ZNF208, Zinc finger protein 208, Homo sapiens [O43345]

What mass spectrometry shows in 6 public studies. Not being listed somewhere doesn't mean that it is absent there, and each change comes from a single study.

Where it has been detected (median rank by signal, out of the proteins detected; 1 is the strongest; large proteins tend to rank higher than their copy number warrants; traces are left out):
* SEM cells: #4100 of 8100 (1 study)
* trophectoderm-like cells: #4300 of 8600 (1 study)
* BT-549 cells: #3900 of 7000 (1 study)
* MDA-MB-231 cells: #4800 of 7000 (1 study)
* embryonic stem cells: #5900 of 8900 (1 study)

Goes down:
* cortical organoids (IDMA medium) vs undifferentiated iPSCs [10-week cortical organoids differentiated from human induced pluripotent stem cells vs human induced pluripotent stem cells (UCLiOO017-A-1 line)]: quantified only in iPSC (n=3)
* embryoid body differentiation vs undifferentiated stem cells [embryoid bodies differentiated from human HS980 embryonic stem cells vs human HS980 embryonic stem cells]: 2-fold (n=3)
* 2% DMSO vs N2B27 medium without DMSO [human naive pluripotent stem cells differentiated in 2D culture toward trophectoderm]: 1.6-fold

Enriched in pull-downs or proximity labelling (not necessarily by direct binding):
* MFN2 pull-down vs IgG control pull-down, in wild-type cells [anti-MFN2 immunoprecipitations from human MShef11 embryonic stem cells vs anti-IgG control immunoprecipitations from human MShef11 embryonic stem cells]: quantified only in WT MFN2 IP (n=3)